**Mycobacterium marinum metK (S-adenosylmethionine synthase) [B2HP50]**

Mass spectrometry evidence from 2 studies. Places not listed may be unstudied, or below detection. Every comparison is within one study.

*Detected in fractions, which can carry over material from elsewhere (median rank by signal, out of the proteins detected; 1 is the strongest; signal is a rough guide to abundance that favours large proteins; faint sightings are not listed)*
- cultured cells, cell surface; no. 45 of 1500 (1 study)
- cultured cells, culture medium; no. 77 of 1800 (1 study)

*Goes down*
- pecA deletion vs wild type, in surface-associated protein fraction (Genapol X-080 extract) of Mycobacterium marinum cultures: 2× (n=3)
- pecA/pecB/pecC triple frameshift mutant vs wild type, in surface-associated protein fraction (Genapol X-080 extract) of Mycobacterium marinum cultures: 2× (n=3)